**TRN1 – Transportin-1 in Arabidopsis thaliana**

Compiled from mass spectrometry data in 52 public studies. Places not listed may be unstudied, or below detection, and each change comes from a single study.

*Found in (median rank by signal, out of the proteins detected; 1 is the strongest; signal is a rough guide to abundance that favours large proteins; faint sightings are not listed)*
- cell suspension culture	rank 470 of 4800 (1 study)
- leaf epidermis (Arabidopsis thaliana with Fusarium graminearum)	rank 440 of 3600 (1 study)
- leaf epidermis	rank 510 of 3700 (1 study)
- root	rank 760 of 5700 (6 studies, 430 to 1100)
- cultured cells	rank 970 of 3500 (3 studies, 610 to 1700)
- seed	rank 1500 of 7800 (1 study)
- whole plant	rank 1200 of 4600 (5 studies, 930 to 3300)
- seedling	rank 1300 of 4500 (14 studies, middle half 930 to 1500)
- shoot	rank 1500 of 4400 (5 studies, 1200 to 1800)
- rosette	rank 1300 of 3100 (4 studies, 500 to 1900)
- leaf	rank 1400 of 3000 (7 studies, 710 to 1800)
- mature pollen	rank 2100 of 3700 (1 study)

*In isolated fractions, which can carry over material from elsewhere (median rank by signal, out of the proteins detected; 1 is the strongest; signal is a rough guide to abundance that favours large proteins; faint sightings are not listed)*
- cell suspension culture, soluble fraction	rank 420 of 6000 (1 study)
- seed, polysomes	rank 1200 of 5300 (1 study)
- root, plasma membrane	rank 1200 of 4800 (1 study)
- seed, monosomes	rank 1400 of 6300 (1 study)

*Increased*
- rosette leaves of hydroponically grown Arabidopsis thaliana Col-0 plants; iron deficiency vs control: 2.2-fold (n=4)
- rosette leaves of hydroponically grown Arabidopsis thaliana Col-0 plants; simultaneous copper and iron deficiency vs control: 2.3-fold (n=4)
- leaves of 28-day-old Arabidopsis thaliana plants; pNHP1 line vs wild type: 1.7-fold (n=3)
- leaves of 28-day-old Arabidopsis thaliana plants; pNHP2 line vs wild type: 1.6-fold (n=3)
- seeds of Arabidopsis thaliana accession Cvi-0; imbibed (48 h) vs after-ripened seeds, monosomal fraction: 2.2-fold (n=3)
- whole seedlings of Arabidopsis thaliana Col-0 grown 3 days in the dark; 72 h white light vs 0 h (etiolated): 1.6-fold (n=3)
- whole seedlings of Arabidopsis thaliana Col-0 grown 3 days in the dark; 96 h white light vs 0 h (etiolated): 1.6-fold (n=3)

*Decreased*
- seeds of Arabidopsis thaliana accession Cvi-0 vs seeds of Arabidopsis thaliana accession Col-0; Cvi-0 vs Col-0, imbibed seeds, polysomal fraction: 2.7-fold (n=3)

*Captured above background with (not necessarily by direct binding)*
- anti-GFP pull-downs from leaves of adult Arabidopsis thaliana plants inoculated with Pseudomonas syringae pv. tomato DC3000 hrcC-; YFP-RH3 pull-down vs untransformed control, Pst DC3000 hrcC- inoculated: quantified only in RH3 hrcC- (n=3)
- streptavidin pull-downs from biotin-treated 7-day-old Arabidopsis thaliana seedlings; GBPL3-TurboID-3HA pull-down vs wild-type control pull-down: quantified only in GBPL3 bait (n=2)
- streptavidin pull-downs from biotin-treated rhm1-1 mutant seedlings expressing TurboID-YFP-LTI6b vs streptavidin pull-downs from biotin-treated rhm1-1 mutant seedlings without TurboID construct; TurboID-YFP-LTI6b pull-down vs untagged rhm1-1 background: 6.3-fold (n=3)
- streptavidin pull-downs from 7-day-old Arabidopsis thaliana seedlings expressing TurboID-Venus-ROP6 vs streptavidin pull-downs from 7-day-old Arabidopsis thaliana seedlings expressing TurboID-YFP; TurboID-ROP6 pull-down vs TurboID-YFP alone, both mock-treated: 5.1-fold (n=3)
- anti-GFP pull-downs from 3-week-old Arabidopsis thaliana plants; AtMC3-GFP pull-down vs wild-type (no GFP) pull-down, both after water withdrawal for 5 days: 19-fold (n=4)